# Saccharomyces cerevisiae GAL2 (Galactose transporter)

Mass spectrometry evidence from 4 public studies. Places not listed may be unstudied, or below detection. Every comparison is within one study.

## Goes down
* Saccharomyces cerevisiae cells | Hsf1 depletion with Msn2/Msn4 deletion vs wild type, at 37 °C for 60 min | 2.4× (n=3)
* whole cells of Saccharomyces cerevisiae strain BY4741 | oleate vs glucose as carbon source | quantified only in glucose (n=4)

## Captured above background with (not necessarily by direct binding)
* anti-V5 pull-downs of V5-Pdr3 from W303 yeast cells vs anti-V5 pull-downs from W303 yeast cells (no V5 tag control) | V5-Pdr3 pull-down vs untagged control, both under import stress | 2.4× (n=2)
* streptavidin pull-downs of biotinylated proteins from isolated mitochondria of Saccharomyces cerevisiae | intermembrane space APEX vs no APEX, wild type | quantified only in WT IMS-APEX (n=4)